== fabZ (Multifunctional fusion protein), Flavobacterium johnsoniae [A5FFU1] ==

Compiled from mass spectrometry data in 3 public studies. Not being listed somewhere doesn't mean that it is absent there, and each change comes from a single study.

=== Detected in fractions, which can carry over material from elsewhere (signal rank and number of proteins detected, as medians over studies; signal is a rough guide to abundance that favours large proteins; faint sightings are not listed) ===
- cultured cells, membranes | no. 130 of 1600 (1 study)
- cultured cells, soluble fraction | no. 320 of 2400 (1 study)
- cultured cells, outer membrane | no. 290 of 1800 (1 study)